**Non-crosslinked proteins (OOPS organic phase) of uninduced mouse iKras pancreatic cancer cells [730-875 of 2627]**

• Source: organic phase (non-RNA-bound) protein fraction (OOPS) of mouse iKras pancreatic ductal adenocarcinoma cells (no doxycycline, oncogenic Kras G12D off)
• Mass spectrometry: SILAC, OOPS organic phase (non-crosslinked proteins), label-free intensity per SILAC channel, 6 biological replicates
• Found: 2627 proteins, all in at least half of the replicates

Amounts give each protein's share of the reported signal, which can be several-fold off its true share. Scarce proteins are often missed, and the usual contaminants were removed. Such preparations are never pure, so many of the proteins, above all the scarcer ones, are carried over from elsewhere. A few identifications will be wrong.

730. Nars1 Asparagine--tRNA ligase, cytoplasmic [Q8BP47]: 140 ppm, found in 3 of 6, known location: cytoplasm
731. Fmr1 Fragile X messenger ribonucleoprotein 1 [P35922]: 140 ppm, known location: cytoplasm and cytoplasmic ribonucleoprotein granule
732. Sfxn3 Sideroflexin-3 [Q91V61]: 140 ppm, known location: mitochondrion
733. Ctps1 CTP synthase 1 [P70698]: 140 ppm, found in 5 of 6, known location: cytoplasm and cytosol
734. Ap2a2 AP-2 complex subunit alpha-2 [P17427]: 140 ppm, known location: cell membrane and membrane
735. Palld Palladin [Q9ET54]: 140 ppm, known location: cytoplasm and cytoskeleton
736. Rangap1 Ran GTPase-activating protein 1 [P46061]: 140 ppm, known location: cytoplasm and nucleus
737. Raly RNA-binding protein Raly [Q64012]: 140 ppm, known location: nucleus
738. Gnas Guanine nucleotide-binding protein G(s) subunit alpha isoforms short [P63094]: 140 ppm, known location: cell membrane
739. Cfl2 Cofilin-2 [P45591]: 140 ppm, known location: nucleus and cytoplasm
740. Atxn2l Ataxin-2-like protein [Q7TQH0]: 140 ppm, known location: membrane and cytoplasm
741. Eps8l2 Epidermal growth factor receptor kinase substrate 8-like protein 2 [Q99K30]: 140 ppm, known location: cytoplasm and cell projection
742. Ppp2ca Serine/threonine-protein phosphatase 2A catalytic subunit alpha isoform [P63330]: 140 ppm, known location: cytoplasm and nucleus
743. Kars1 Lysine--tRNA ligase [Q99MN1]: 130 ppm, known location: cytoplasm and cytosol
744. Ruvbl2 RuvB-like 2 [Q9WTM5]: 130 ppm, known location: nucleus and nucleoplasm
745. Esyt1 Extended synaptotagmin-1 [Q3U7R1]: 130 ppm, known location: endoplasmic reticulum and cell membrane
746. Mtpn Myotrophin [P62774]: 130 ppm, known location: cytoplasm and nucleus
747. Uqcrfs1 Cytochrome b-c1 complex subunit Rieske, mitochondrial [Q9CR68]: 130 ppm, known location: mitochondrion
748. Erp44 Endoplasmic reticulum resident protein 44 [Q9D1Q6]: 130 ppm, known location: endoplasmic reticulum
749. Eif4ebp1 Eukaryotic translation initiation factor 4E-binding protein 1 [Q60876]: 130 ppm, found in 4 of 6, known location: cytoplasm and nucleus
750. Psmd3 26S proteasome non-ATPase regulatory subunit 3 [P14685]: 130 ppm, found in 5 of 6
751. Srsf10 Serine/arginine-rich splicing factor 10 [Q9R0U0]: 130 ppm, known location: nucleus
752. Igbp1 Immunoglobulin-binding protein 1 [Q61249]: 130 ppm, known location: cytoplasm
753. Sf3b5 Splicing factor 3B subunit 5 [Q923D4]: 130 ppm, known location: nucleus
754. Rtn3 Reticulon-3 [Q9ES97]: 130 ppm, known location: endoplasmic reticulum and Golgi
755. Dlst Dihydrolipoyllysine-residue succinyltransferase component of 2-oxoglutarate dehydrogenase complex, mitochondrial [Q9D2G2]: 130 ppm, known location: mitochondrion and nucleus
756. Cers2 Ceramide synthase 2 [Q924Z4]: 130 ppm, known location: endoplasmic reticulum
757. Eif5 Eukaryotic translation initiation factor 5 [P59325]: 130 ppm, known location: cytoplasm
758. Ctsa Lysosomal protective protein [P16675]: 130 ppm, known location: lysosome
759. Pawr PRKC apoptosis WT1 regulator protein [Q925B0]: 130 ppm, known location: cytoplasm and nucleus
760. Dars1 Aspartate--tRNA ligase, cytoplasmic [Q922B2]: 130 ppm, found in 5 of 6, known location: cytoplasm
761. Fubp3 Far upstream element (FUSE) binding protein 3 [A2AJ72]: 130 ppm
762. Surf6 Surfeit locus protein 6 [P70279]: 130 ppm, known location: nucleus and nucleoplasm
763. Ssbp1 Single-stranded DNA-binding protein, mitochondrial [Q9CYR0]: 130 ppm, found in 5 of 6, known location: mitochondrion
764. Psme2 Proteasome activator complex subunit 2 [P97372]: 130 ppm
765. Psmc5 26S proteasome regulatory subunit 8 [P62196]: 130 ppm, known location: cytoplasm and nucleus
766. Prrc2c Protein PRRC2C [Q3TLH4]: 130 ppm, known location: cytoplasm and stress granule
767. Farsb Phenylalanine--tRNA ligase beta subunit [Q9WUA2]: 130 ppm, known location: cytoplasm
768. Hsd17b4 Peroxisomal multifunctional enzyme type 2 [P51660]: 130 ppm, known location: peroxisome
769. Anxa11 Annexin A11 [P97384]: 130 ppm, found in 5 of 6, known location: cytoplasm and melanosome
770. Slc25a24 Mitochondrial adenyl nucleotide antiporter SLC25A24 [Q8BMD8]: 130 ppm, known location: mitochondrion
771. Rab1a small monomeric GTPase [Q5SW88]: 130 ppm
772. Idh3a Isocitrate dehydrogenase [NAD] subunit alpha, mitochondrial [Q9D6R2]: 130 ppm, known location: mitochondrion
773. Cdc37 Hsp90 co-chaperone Cdc37 [Q61081]: 130 ppm, known location: cytoplasm
774. Phf5a PHD finger-like domain-containing protein 5A [P83870]: 130 ppm, known location: nucleus
775. Tor1aip1 Torsin-1A-interacting protein 1 [Q921T2]: 130 ppm, known location: nucleus
776. Lxn Latexin [P70202]: 130 ppm, known location: cytoplasm
777. Prdx3 Thioredoxin-dependent peroxide reductase, mitochondrial [P20108]: 120 ppm, known location: mitochondrion and cytoplasm
778. Gnai2 Guanine nucleotide-binding protein G(i) subunit alpha-2 [P08752]: 120 ppm, known location: cytoplasm and cytoskeleton
779. Bola1 BolA-like protein 1 [Q9D8S9]: 120 ppm, known location: mitochondrion
780. Psmd9 26S proteasome non-ATPase regulatory subunit 9 [Q9CR00]: 120 ppm, found in 5 of 6
781. FAM120A Constitutive coactivator of PPAR-gamma-like protein 1 [Q6A0A9]: 120 ppm, known location: cytoplasm and cell membrane
782. S100a4 Protein S100-A4 [P07091]: 120 ppm, known location: secreted and nucleus
783. Eif3c Eukaryotic translation initiation factor 3 subunit C [Q8R1B4]: 120 ppm, known location: cytoplasm
784. Vta1 Vacuolar protein sorting-associated protein VTA1 homolog [Q9CR26]: 120 ppm, known location: cytoplasm and endosome membrane
785. Prpf8 Pre-mRNA-processing-splicing factor 8 [Q99PV0]: 120 ppm, found in 4 of 6, known location: nucleus
786. Psma6 Proteasome subunit alpha type-6 [Q9QUM9]: 120 ppm, known location: cytoplasm and nucleus
787. Tpm2 Tropomyosin 2, beta [A2AIM4]: 120 ppm
788. Snx3 Sorting nexin-3 [O70492]: 120 ppm, known location: early endosome and cytoplasmic vesicle
789. Gmps GMP synthase [glutamine-hydrolyzing] [Q3THK7]: 120 ppm, known location: cytoplasm and cytosol
790. Mt2 Metallothionein-2 [P02798]: 120 ppm
791. Nifk MKI67 FHA domain-interacting nucleolar phosphoprotein [Q91VE6]: 120 ppm, known location: nucleus and nucleolus
792. Larp1 La-related protein 1 [Q6ZQ58]: 120 ppm, known location: cytoplasm and cytoplasmic granule
793. Cars1 Cysteine--tRNA ligase, cytoplasmic [Q9ER72]: 120 ppm, known location: cytoplasm
794. Api5 Apoptosis inhibitor 5 [O35841]: 120 ppm, known location: nucleus and cytoplasm
795. Rbbp4 Histone-binding protein RBBP4 [Q60972]: 120 ppm, known location: nucleus and chromosome
796. H3-3a/H3-5 Histone H3.3 [P84244]: 120 ppm, known location: nucleus and chromosome
797. Smc3 Structural maintenance of chromosomes protein 3 [Q9CW03]: 120 ppm, known location: nucleus and chromosome
798. Psmc4 26S proteasome regulatory subunit 6B [P54775]: 120 ppm, known location: cytoplasm and nucleus
799. Praf2 PRA1 family protein 2 [Q9JIG8]: 120 ppm, found in 5 of 6, known location: endosome membrane
800. Ccdc12 Coiled-coil domain-containing protein 12 [Q8R344]: 120 ppm, found in 5 of 6
801. Abi1 Abl interactor 1 [B7ZCU2]: 120 ppm
802. Flii Protein flightless-1 homolog [Q9JJ28]: 120 ppm, known location: nucleus and cytoplasm
803. Mfap1 Microfibrillar-associated protein 1 [A2ARQ8]: 120 ppm, found in 4 of 6
804. Uggt1 UDP-glucose:glycoprotein glucosyltransferase 1 [Q6P5E4]: 120 ppm, found in 4 of 6, known location: endoplasmic reticulum
805. Hnrnpdl Heterogeneous nuclear ribonucleoprotein D-like [Q9Z130]: 120 ppm, known location: nucleus and cytoplasm
806. Rpf2 Ribosome production factor 2 homolog [Q9JJ80]: 120 ppm, known location: nucleus and nucleolus
807. Ndrg1 Protein NDRG1 [Q62433]: 120 ppm, known location: cytoplasm and cytosol
808. Zc3h4 Zinc finger CCCH domain-containing protein 4 [Q6ZPZ3]: 120 ppm, known location: chromosome
809. Pycr3 Pyrroline-5-carboxylate reductase 3 [Q9DCC4]: 120 ppm, known location: cytoplasm
810. Cdh1 Cadherin-1 [P09803]: 120 ppm, known location: cell junction and adherens junction
811. Ndufs1 NADH-ubiquinone oxidoreductase 75 kDa subunit, mitochondrial [Q91VD9]: 120 ppm, known location: mitochondrion
812. Tcof1 Treacle protein [O08784]: 120 ppm, known location: nucleus and nucleolus
813. Atp2a2 Sarcoplasmic/endoplasmic reticulum calcium ATPase 2 [O55143]: 120 ppm, known location: endoplasmic reticulum and sarcoplasmic reticulum membrane
814. Parp1 Poly [ADP-ribose] polymerase 1 [P11103]: 120 ppm, known location: chromosome and nucleus
815. Nufip2 FMR1-interacting protein NUFIP2 [Q5F2E7]: 120 ppm, known location: nucleus and cytoplasm
816. Rpl38 Large ribosomal subunit protein eL38 [Q9JJI8]: 120 ppm, known location: cytoplasm
817. Dpp3 Dipeptidyl peptidase 3 [Q99KK7]: 120 ppm, found in 5 of 6, known location: cytoplasm and cytosol
818. Marcks Myristoylated alanine-rich C-kinase substrate [P26645]: 120 ppm, known location: cell membrane and cytoplasm
819. Pitpnm1 Membrane-associated phosphatidylinositol transfer protein 1 [O35954]: 120 ppm, known location: cytoplasm and Golgi
820. Ube2l3 Ubiquitin-conjugating enzyme E2 L3 [P68037]: 120 ppm, known location: nucleus and cytoplasm
821. Slc7a6os Probable RNA polymerase II nuclear localization protein SLC7A6OS [Q7TPE5]: 120 ppm, known location: cytoplasm and nucleus
822. Fkbp3 Peptidyl-prolyl cis-trans isomerase FKBP3 [Q62446]: 120 ppm, known location: nucleus
823. Ccdc43 Coiled-coil domain-containing protein 43 [Q9CR29]: 120 ppm
824. Srsf5 Serine/arginine-rich splicing factor 5 [O35326]: 110 ppm, found in 4 of 6, known location: nucleus
825. Pygb Glycogen phosphorylase, brain form [Q8CI94]: 110 ppm, found in 3 of 6
826. Igf2bp1 Insulin-like growth factor 2 mRNA-binding protein 1 [O88477]: 110 ppm, known location: nucleus and cytoplasm
827. Gart Trifunctional purine biosynthetic protein adenosine-3 [Q64737]: 110 ppm
828. Trip12 E3 ubiquitin-protein ligase TRIP12 [G5E870]: 110 ppm, known location: nucleus and nucleoplasm
829. Mars1 Methionine--tRNA ligase, cytoplasmic [Q68FL6]: 110 ppm, known location: cytoplasm and cytosol
830. Ipo5 Importin-5 [Q8BKC5]: 110 ppm, known location: cytoplasm and nucleus
831. Sec22b Vesicle-trafficking protein SEC22b [O08547]: 110 ppm, known location: endoplasmic reticulum and Golgi
832. Aldh18a1 Delta-1-pyrroline-5-carboxylate synthase [Q9Z110]: 110 ppm, known location: mitochondrion
833. Usp9x Ubiquitin carboxyl-terminal hydrolase 9X [P70398]: 110 ppm, known location: cytoplasm and cytosol
834. Map1b Microtubule-associated protein 1B [P14873]: 110 ppm, known location: cytoplasm and cytoskeleton
835. Tcerg1 Transcription elongation regulator 1 [Q8CGF7]: 110 ppm, known location: nucleus
836. Sh3bgrl Adapter Sh3bgrl [Q9JJU8]: 110 ppm, known location: cytoplasm and cytosol
837. Eif3e Eukaryotic translation initiation factor 3 subunit E [P60229]: 110 ppm, known location: cytoplasm and nucleus
838. Sdhb Succinate dehydrogenase [ubiquinone] iron-sulfur subunit, mitochondrial [Q9CQA3]: 110 ppm, known location: mitochondrion
839. Snx6 Sorting nexin-6 [Q6P8X1]: 110 ppm, known location: early endosome membrane and cytoplasmic vesicle
840. Tomm34 Mitochondrial import receptor subunit TOM34 [Q9CYG7]: 110 ppm, known location: cytoplasm and mitochondrion
841. Zc2hc1a Zinc finger C2HC domain-containing protein 1A [Q8BJH1]: 110 ppm
842. Psmb6 Proteasome subunit beta type-6 [Q60692]: 110 ppm, known location: cytoplasm and nucleus
843. Uqcrb Cytochrome b-c1 complex subunit 7 [Q9D855]: 110 ppm, known location: mitochondrion
844. Lgals3bp Galectin-3-binding protein [Q07797]: 110 ppm, known location: secreted and extracellular space
845. Acaca Acetyl-CoA carboxylase 1 [Q5SWU9]: 110 ppm, found in 5 of 6, known location: cytoplasm and cytosol
846. Fh Fumarate hydratase, mitochondrial [P97807]: 110 ppm, known location: mitochondrion and cytoplasm
847. Purb Transcriptional regulator protein Pur-beta [O35295]: 110 ppm, known location: nucleus
848. Mrpl15 Large ribosomal subunit protein uL15m [Q9CPR5]: 110 ppm, found in 5 of 6, known location: mitochondrion
849. Vdac3 Non-selective voltage-gated ion channel VDAC3 [Q60931]: 110 ppm, known location: mitochondrion and membrane
850. Pafah1b3 Platelet-activating factor acetylhydrolase IB subunit alpha1 [Q61205]: 110 ppm, known location: cytoplasm
851. Copg1 Coatomer subunit gamma-1 [Q9QZE5]: 110 ppm, found in 4 of 6, known location: cytoplasm and cytosol
852. Gfus GDP-L-fucose synthase [P23591]: 110 ppm
853. Nudt21 Cleavage and polyadenylation specificity factor subunit 5 [Q9CQF3]: 110 ppm, known location: nucleus and cytoplasm
854. Nap1l1 Nucleosome assembly protein 1-like 1 [P28656]: 110 ppm, known location: nucleus and cytoplasm
855. Gnb1 Guanine nucleotide-binding protein G(I)/G(S)/G(T) subunit beta-1 [P62874]: 110 ppm
856. Timm13 Mitochondrial import inner membrane translocase subunit Tim13 [P62075]: 110 ppm, known location: mitochondrion
857. Smc1a Structural maintenance of chromosomes protein 1A [Q9CU62]: 110 ppm, known location: nucleus and chromosome
858. Cmc1 COX assembly mitochondrial protein homolog [Q9CPZ8]: 110 ppm, found in 4 of 6, known location: mitochondrion
859. Cndp2 Cytosolic non-specific dipeptidase [Q9D1A2]: 110 ppm, known location: cytoplasm
860. Glo1 Lactoylglutathione lyase [Q9CPU0]: 110 ppm
861. Nudc Nuclear migration protein nudC [O35685]: 110 ppm, known location: cytoplasm and cytoskeleton
862. Pdlim4 PDZ and LIM domain protein 4 [P70271]: 110 ppm, found in 4 of 6, known location: cytoplasm and cytoskeleton
863. Srm Spermidine synthase [Q64674]: 110 ppm
864. Csnk1d Casein kinase I isoform delta [Q9DC28]: 110 ppm, known location: cytoplasm and nucleus
865. Clic4 Chloride intracellular channel protein 4 [Q9QYB1]: 110 ppm, known location: cytoplasm and cytoskeleton
866. Ndufv3 NADH:ubiquinone oxidoreductase core subunit V3 [Q3U422]: 110 ppm, found in 5 of 6
867. Gatad2b Transcriptional repressor p66-beta [Q8VHR5]: 110 ppm, known location: nucleus and chromosome
868. Lage3 EKC/KEOPS complex subunit Lage3 [Q9CR70]: 100 ppm, known location: cytoplasm and nucleus
869. Ddx46 Probable ATP-dependent RNA helicase DDX46 [Q569Z5]: 100 ppm, known location: nucleus and cajal body
870. Mat2b Methionine adenosyltransferase 2 subunit beta [Q99LB6]: 100 ppm
871. Dazap1 DAZ-associated protein 1 [Q9JII5]: 100 ppm, known location: cytoplasm and nucleus
872. Cdc5l Cell division cycle 5-like protein [Q6A068]: 100 ppm, known location: nucleus and cytoplasm
873. Cotl1 Coactosin-like protein [Q9CQI6]: 100 ppm, known location: cytoplasm and cytoskeleton
874. Qars1 Glutamine--tRNA ligase [Q8BML9]: 100 ppm, known location: cytoplasm and cytosol
875. Psmd5 26S proteasome non-ATPase regulatory subunit 5 [Q8BJY1]: 100 ppm, found in 5 of 6